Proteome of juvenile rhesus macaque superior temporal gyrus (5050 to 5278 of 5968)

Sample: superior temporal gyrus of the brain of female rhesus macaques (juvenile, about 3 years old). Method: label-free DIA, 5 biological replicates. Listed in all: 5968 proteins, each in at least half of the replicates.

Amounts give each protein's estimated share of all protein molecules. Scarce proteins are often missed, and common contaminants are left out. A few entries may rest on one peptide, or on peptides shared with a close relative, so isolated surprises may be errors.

  KIAA1109 – Fragile site-associated protein [H9G0L4] — 4 ppm
  A0A1D5Q1G1 — 4 ppm
  DHX36 – ATP-dependent DNA/RNA helicase DHX36 [F6U0W0] — 4 ppm
  A0A1D5QNK9 — 4 ppm
  STAG3 – Cohesin subunit SA [F7HJH8] — 4 ppm
  ALG13 – UDP-N-acetylglucosamine transferase subunit ALG13 [F7CXN6] — 4 ppm
  A0A1D5R240 — 4 ppm
  NUP214 – Nuclear pore complex protein Nup214 [H9EWA1] — 4 ppm
  A0A1D5QGA5 — 4 ppm
  LIAS – Lipoyl synthase, mitochondrial [F6RMC6] — 4 ppm
  CSNK1G1 – non-specific serine/threonine protein kinase [A0A1D5QA83] — 4 ppm
  EGK_11301 – N-alpha-acetyltransferase 50 [G7MKC1] — 4 ppm
  MON1B – Vacuolar fusion protein MON1 homolog [A0A1D5Q1M5] — 4 ppm
  H9FWB0 — 4 ppm
  LARP4B – La ribonucleoprotein 4B [A0A1D5QYJ6] — 4 ppm
  GOLGA5 – Golgin subfamily A member 5 [F6U7C5] — 4 ppm
  WWC1 – WW and C2 domain containing 1 [F6SW62] — 4 ppm
  F7FQN1 — 4 ppm
  PSME2 – Proteasome activator complex subunit 2 [F7FF43] — 4 ppm
  SLC8A3 – Solute carrier family 8 member A3 [F7HMP6] — 4 ppm
  NPC1 – NPC intracellular cholesterol transporter 1 [A0A1D5Q618] — 4 ppm
  CNST – Consortin, connexin sorting protein [F6W7Z8] — 4 ppm
  A0A1D5QVV4 — 4 ppm
  MAP3K7 – Mitogen-activated protein kinase kinase kinase 7 [F7H6S1] — 4 ppm
  F6V8D4 — 3.9 ppm
  DTD2 – D-aminoacyl-tRNA deacylase 2 [F6VY10] — 3.9 ppm
  ALOX15 – Arachidonate 15-lipoxygenase [F7EPQ4] — 3.9 ppm
  GOLGA4 – Golgin A4 [A0A1D5QQ69] — 3.9 ppm
  A0A1D5Q309 — 3.9 ppm
  F7HH24 — 3.9 ppm
  PDZD2 – PDZ domain-containing protein 2 [F6S7R6] — 3.9 ppm
  LRRFIP2 – Leucine-rich repeat flightless-interacting protein 2 [A0A1D5R5D4] — 3.9 ppm
  IFT122 – Intraflagellar transport protein 122 homolog [F7ETG8] — 3.9 ppm
  F7ESS2 — 3.9 ppm
  TXLNA – Alpha-taxilin [G7MI83] — 3.9 ppm
  PCNA – DNA sliding clamp PCNA [F6ZD63] — 3.9 ppm
  NRP2 – Neuropilin [F7G9L5] — 3.9 ppm
  WASF2 – Wiskott-Aldrich syndrome protein family member [F7E520] — 3.9 ppm
  F6Y5F5 — 3.9 ppm
  GARNL3 – GTPase-activating Rap/Ran-GAP domain-like protein 3 [F6TUF4] — 3.9 ppm
  A0A1D5QBC4 – RNA-binding protein 3 — 3.9 ppm
  EGK_05656 – Sulfotransferase [G7NAV8] — 3.9 ppm
  WDR5 – WD repeat domain 5 [A0A1D5Q9C4] — 3.9 ppm
  H9G2B2 — 3.9 ppm
  OGFRL1 – Opioid growth factor receptor like 1 [F7FLT3] — 3.9 ppm
  XRN2 – 5'-3' exoribonuclease [H9FRE3] — 3.9 ppm
  UEVLD – UEV and lactate/malate dehyrogenase domains [A0A1D5QFP8] — 3.9 ppm
  CFD – Complement factor D [F6YBP7] — 3.9 ppm
  F6SMR4 — 3.9 ppm
  LOC721200 – Uncharacterized protein [A0A1D5Q2R8] — 3.9 ppm
  TP53I3 – Tumor protein p53 inducible protein 3 [F7BPI7] — 3.9 ppm
  PTK7 – Inactive tyrosine-protein kinase 7 [F7G3Z5] — 3.9 ppm
  COMMD6 – COMM domain-containing protein 6 [F7GXX0] — 3.9 ppm
  EGK_10180 – Deoxyribonuclease-2-alpha [G7NLB9] — 3.9 ppm
  B3GLCT – Beta-1,3-glucosyltransferase [A0A1D5QQ31] — 3.9 ppm
  EGK_06282 – Nucleoporin Nup160 [G7NDE9] — 3.9 ppm
  F6Z9D7 — 3.9 ppm
  WBP11 – WW domain-binding protein 11 [F6S9X4] — 3.8 ppm
  SLC29A1 – Heat shock protein 90 alpha family class B member 1 [F7GST2] — 3.8 ppm
  SLTM – SAFB-like transcription modulator [A0A1D5QIK3] — 3.8 ppm
  MIGA2 – Mitoguardin 2 [F7HSG8] — 3.8 ppm
  EGK_18301 – Protein PALS1 [G7MYB8] — 3.8 ppm
  A0A1D5Q612 — 3.8 ppm
  A0A1D5QIK1 — 3.8 ppm
  PARVB – Parvin beta [F6Y5A6] — 3.8 ppm
  SUPT4H1 – Transcription elongation factor SPT4 [F6SS75] — 3.8 ppm
  MRE11 – Double-strand break repair protein [F6XTP2] — 3.8 ppm
  A0A1D5RL85 — 3.8 ppm
  SIPA1L2 – Signal induced proliferation associated 1 like 2 [F7HDJ9] — 3.8 ppm
  A0A1D5Q0Q4 — 3.8 ppm
  FAM151B – Family with sequence similarity 151 member B [A0A1D5RGS8] — 3.8 ppm
  EGK_20166 – Uroporphyrinogen-III synthase [G7N1D1] — 3.8 ppm
  A0A1D5QG23 — 3.8 ppm
  PABPC1L2A – Poly(A) binding protein cytoplasmic 1 like 2A [F6ZW34] — 3.8 ppm
  POLRMT – DNA-directed RNA polymerase [I2CX83] — 3.8 ppm
  SUN2 – Sad1 and UNC84 domain containing 2 [F7FC46] — 3.8 ppm
  GRAMD1B – GRAM domain containing 1B [A0A1D5QQJ0] — 3.8 ppm
  FBXL8 – F-box/LRR-repeat protein 8 [F6WWI3] — 3.8 ppm
  SOWAHC – Sosondowah ankyrin repeat domain family member C [F7GZJ1] — 3.8 ppm
  A0A1D5QM34 — 3.8 ppm
  RRBP1 – Ribosome-binding protein 1 [F6TEB4] — 3.8 ppm
  F7FF32 — 3.8 ppm
  APC – Adenomatous polyposis coli protein [A0A1D5Q593] — 3.8 ppm
  SLC39A6 – Zinc transporter ZIP6 [F6ZQI3] — 3.8 ppm
  MTM1 – Myotubularin [F6Z4P3] — 3.8 ppm
  A0A1D5RD58 — 3.8 ppm
  F7H066 — 3.8 ppm
  PANK2 – pantothenate kinase [F7FW50] — 3.7 ppm
  SBF2 – SET binding factor 2 [F7HJS9] — 3.7 ppm
  CAPG – Macrophage-capping protein [G7NAI4] — 3.7 ppm
  GLCCI1 – Glucocorticoid induced 1 [A0A1D5QXK2] — 3.7 ppm
  SMG8 – Nonsense-mediated mRNA decay factor SMG8 [F7HS41] — 3.7 ppm
  BRSK2 – BR serine/threonine kinase 2 [A0A1D5Q9F5] — 3.7 ppm
  F7FYQ3 — 3.7 ppm
  A0A1D5QN08 — 3.7 ppm
  PCDH11X – Protocadherin 11 X-linked [A0A1D5Q352] — 3.7 ppm
  P82317 – Neutrophil defensin 2 — 3.7 ppm
  A0A1D5QY08 — 3.7 ppm
  HECTD1 – E3 ubiquitin-protein ligase [H9FSK0] — 3.7 ppm
  SLC25A42 – Mitochondrial coenzyme A transporter SLC25A42 [F7CMR8] — 3.7 ppm
  F7GRE0 — 3.7 ppm
  MRGPRF – Mas-related G-protein coupled receptor member F [A0A1D5QFH2] — 3.7 ppm
  EGK_01830 – Complement factor H [G7MF07] — 3.7 ppm
  F7BKH1 — 3.7 ppm
  ATRNL1 – Attractin like 1 [F7FWX9] — 3.7 ppm
  ARL5A – ADP ribosylation factor like GTPase 5A [H9YX71] — 3.7 ppm
  ISG15 – Ubiquitin-like protein ISG15 [A0A1D5QQL5] — 3.7 ppm
  AGK – Acylglycerol kinase, mitochondrial [G7MMQ1] — 3.7 ppm
  WWP1 – E3 ubiquitin-protein ligase [F7HIU5] — 3.7 ppm
  PRELP – Prolargin [F7FA61] — 3.7 ppm
  SLC39A14 – Metal cation symporter ZIP14 [A0A1D5Q778] — 3.7 ppm
  NUCB2 – Nucleobindin-2 [H9EMB8] — 3.7 ppm
  RSL1D1 – Ribosomal L1 domain-containing protein 1 [A0A1D5QK61] — 3.7 ppm
  YTHDF1 – YTH domain-containing family protein [F7FNP8] — 3.7 ppm
  G7MQY5 — 3.7 ppm
  GGT1 – Gamma-glutamyltransferase 1 [H9H2T4] — 3.7 ppm
  CKAP4 – Cytoskeleton-associated protein 4 [I0FNS0] — 3.6 ppm
  CFH – Complement factor H [H9H3P6] — 3.6 ppm
  F6ZV06 — 3.6 ppm
  F6ST84 — 3.6 ppm
  CAMK1G – Calcium/calmodulin-dependent protein kinase type 1G [G7MEP2] — 3.6 ppm
  PKHD1 – Fibrocystin [F6PQW5] — 3.6 ppm
  EGK_06790 – DUF1907 domain-containing protein [G7NBH9] — 3.6 ppm
  PJA2 – RING-type E3 ubiquitin transferase [G7MVI6] — 3.6 ppm
  RGS10 – Regulator of G protein signaling 10 [F7E433] — 3.6 ppm
  DHX29 – ATP-dependent RNA helicase DHX29 [F7D9X5] — 3.6 ppm
  HDAC5 – Histone deacetylase [F7GZK7] — 3.6 ppm
  SENP8 – Sentrin-specific protease 8 [F6YIV2] — 3.6 ppm
  PDCL – Phosducin-like protein [F7F3M0] — 3.6 ppm
  SCFD2 – Sec1 family domain containing 2 [A0A1D5R5I1] — 3.6 ppm
  A0A1D5R9A7 — 3.6 ppm
  PPP1R16B – Protein phosphatase 1 regulatory inhibitor subunit 16B [G7N4U8] — 3.6 ppm
  VPS4B – vesicle-fusing ATPase [A0A1D5RI68] — 3.6 ppm
  GBA2 – Non-lysosomal glucosylceramidase [G7NFD0] — 3.6 ppm
  DNAJB14 – DnaJ homolog subfamily B member 14 [H9EUC0] — 3.6 ppm
  CAVIN2 – Caveolae associated protein 2 [F7BLE8] — 3.6 ppm
  MINDY1 – Ubiquitin carboxyl-terminal hydrolase [A0A1D5RHP1] — 3.6 ppm
  PPP4C – Serine/threonine-protein phosphatase [F6SRT0] — 3.6 ppm
  EGFR – Receptor protein-tyrosine kinase [A0A1D5QLH2] — 3.6 ppm
  A0A1D5QII0 — 3.6 ppm
  TNFAIP8L1 – Tumor necrosis factor alpha-induced protein 8-like protein 1 [F7GS55] — 3.6 ppm
  SLC7A2 – Cationic amino acid transporter 2 [F6XEW1] — 3.6 ppm
  F7G828 — 3.6 ppm
  A0A1D5QP03 — 3.6 ppm
  A0A1D5R2D6 — 3.6 ppm
  ADNP – Activity-dependent neuroprotector homeobox protein [F7H2B6] — 3.6 ppm
  FAM120C – Family with sequence similarity 120 member C [F7DQ97] — 3.6 ppm
  CIAO3 – Cytosolic iron-sulfur assembly component 3 [F7HDS4] — 3.6 ppm
  STAT3 – Signal transducer and activator of transcription [F7G8G5] — 3.6 ppm
  SASH1 – SAM and SH3 domain-containing protein 1 [A0A1D5Q9M6] — 3.6 ppm
  MTRF1L – Peptide chain release factor 1-like, mitochondrial [H9FW31] — 3.6 ppm
  B4GALNT1 – Beta-1,4 N-acetylgalactosaminyltransferase [F6R9K4] — 3.6 ppm
  RCC2 – Protein RCC2 [H9ZB97] — 3.6 ppm
  AASS – Alpha-aminoadipic semialdehyde synthase, mitochondrial [H9FNH6] — 3.6 ppm
  F6RA20 — 3.6 ppm
  ANAPC7 – Anaphase-promoting complex subunit 7 [G7N5G4] — 3.6 ppm
  EGK_17297 – Myotubularin-related protein 10 [G7MW87] — 3.6 ppm
  EGK_03017 – CRIB domain-containing protein [G7N3S8] — 3.6 ppm
  STAC2 – SH3 and cysteine-rich domain-containing protein 2 [F6Z114] — 3.6 ppm
  EGK_01843 – MACPF domain-containing protein [G7MF18] — 3.5 ppm
  PLXND1 – Plexin-D1 [H9F742] — 3.5 ppm
  SLITRK3 – SLIT and NTRK like family member 3 [F7GMP9] — 3.5 ppm
  TPGS1 – Tubulin polyglutamylase complex subunit 1 [A0A1D5QZB4] — 3.5 ppm
  KIFC2 – Kinesin-like protein [H9EZB8] — 3.5 ppm
  HDGFL2 – Hepatoma-derived growth factor-related protein 2 [A0A1D5QH77] — 3.5 ppm
  CASC4 – Protein GOLM2 [H9FPH5] — 3.5 ppm
  EGK_02151 – ATP-binding cassette sub-family B member 10, mitochondrial [G7MFR9] — 3.5 ppm
  NDUFAF5 – Arginine-hydroxylase NDUFAF5, mitochondrial [F7EJI0] — 3.5 ppm
  SMARCD3 – SWI/SNF related, matrix associated, actin dependent regulator of chromatin, subfamily d, member 3 [F7H1V3] — 3.5 ppm
  F7CMI5 — 3.5 ppm
  EGK_12629 – Exportin-6 [G7NQG0] — 3.5 ppm
  CP – Ceruloplasmin [A0A1D5QT32] — 3.5 ppm
  A0A1D5RFZ9 — 3.5 ppm
  ARAP2 – Arf-GAP with Rho-GAP domain, ANK repeat and PH domain-containing protein 2 [A0A1D5Q2X4] — 3.5 ppm
  SEPTIN8 – Septin [H9YYL9] — 3.5 ppm
  SMAD4 – Mothers against decapentaplegic homolog [A0A1D5QTT6] — 3.5 ppm
  A0A1D5QLD7 — 3.5 ppm
  A0A1D5QWJ0 — 3.5 ppm
  STAU2 – Double-stranded RNA-binding protein Staufen homolog 2 [A0A1D5QGN8] — 3.5 ppm
  ATG12 – Ubiquitin-like protein ATG12 [H9FML9] — 3.5 ppm
  MRPL57 – Mitochondrial ribosomal protein L57 [F6VXN0] — 3.5 ppm
  LACTB2 – Endoribonuclease LACTB2 [G7MZI6] — 3.5 ppm
  RPAP3 – RNA polymerase II-associated protein 3 [F6QTD8] — 3.5 ppm
  F6RY62 — 3.5 ppm
  A0A1D5QSP8 — 3.5 ppm
  CPTP – Ceramide-1-phosphate transfer protein [F6RDA0] — 3.5 ppm
  A0A1D5R416 — 3.5 ppm
  HTATSF1 – 17S U2 SnRNP complex component HTATSF1 [F7HDT6] — 3.5 ppm
  F7GZV9 — 3.5 ppm
  TMEM198 – Transmembrane protein 198 [H9EU83] — 3.5 ppm
  TAMALIN – General receptor for phosphoinositides 1-associated scaffold protein [F7HNT2] — 3.5 ppm
  ACSM5 – medium-chain acyl-CoA ligase [H9FWC3] — 3.5 ppm
  SLC25A40 – Mitochondrial glutathione transporter SLC25A40 [F7H3V4] — 3.5 ppm
  TMEM181 – Transmembrane protein 181 [F6QZU5] — 3.4 ppm
  SMARCD1 – SWI/SNF related, matrix associated, actin dependent regulator of chromatin, subfamily d, member 1 [F7HTY2] — 3.4 ppm
  TMEM245 – Transmembrane protein 245 [F6YZK4] — 3.4 ppm
  AMN1 – Protein AMN1 homolog [A0A1D5QYL8] — 3.4 ppm
  UNK – Unk zinc finger [A0A1D5RDW2] — 3.4 ppm
  KIT – Mast/stem cell growth factor receptor [F6V858] — 3.4 ppm
  FKBP9 – peptidylprolyl isomerase [A0A1D5QGK8] — 3.4 ppm
  ELP1 – Elongator complex protein 1 [F6TAF3] — 3.4 ppm
  BECN1 – Beclin-1 [A0A1D5R9M3] — 3.4 ppm
  CREG2 – Cellular repressor of E1A stimulateds 2 [F7H959] — 3.4 ppm
  A0A1D5Q1R7 — 3.4 ppm
  TERF2 – Telomeric repeat-binding factor 2 [F6TW69] — 3.4 ppm
  SEC24A – SEC24 homolog A, COPII coat complex component [F7C397] — 3.4 ppm
  FBXW2 – F-box/WD repeat-containing protein 2 [F7GQL1] — 3.4 ppm
  A0A1D5Q467 — 3.4 ppm
  F7ACM0 — 3.4 ppm
  SPAST – Spastin [H9FYV4] — 3.4 ppm
  A0A1D5QQX0 — 3.4 ppm
  A0A1D5Q9K2 — 3.4 ppm
  SSH2 – protein-serine/threonine phosphatase [A0A1D5QIC3] — 3.4 ppm
  A0A1D5QC93 — 3.4 ppm
  INIP – SOSS complex subunit C [H9H369] — 3.4 ppm
  EGK_16311 – succinate dehydrogenase [G7MU39] — 3.4 ppm
  A0A1D5QUA2 — 3.4 ppm
  SATB2 – DNA-binding protein SATB [A0A1D5QTX7] — 3.4 ppm
  A0A1D5Q647 — 3.4 ppm
  LIMK1 – LIM domain kinase 1 [H9ESB9] — 3.4 ppm
  RETSAT – All-trans-retinol 13,14-reductase [F6R9J4] — 3.4 ppm
  KCNJ11 – ATP-sensitive inward rectifier potassium channel 11 [F7HFY6] — 3.4 ppm
  A0A1D5QEQ1 — 3.4 ppm
  UBTD2 – Ubiquitin domain containing 2 [F7EPB7] — 3.4 ppm
  VASN – Vasorin [I0FP13] — 3.4 ppm
  LOC717842 – Protein misato homolog 1 [F6R281] — 3.4 ppm
  PPP6R3 – Protein phosphatase 6 regulatory subunit 3 [A0A1D5QT84] — 3.4 ppm
  CTPS2 – CTP synthase [G7NSB3] — 3.4 ppm
  A0A1D5Q0S3 – Uncharacterized protein — 3.4 ppm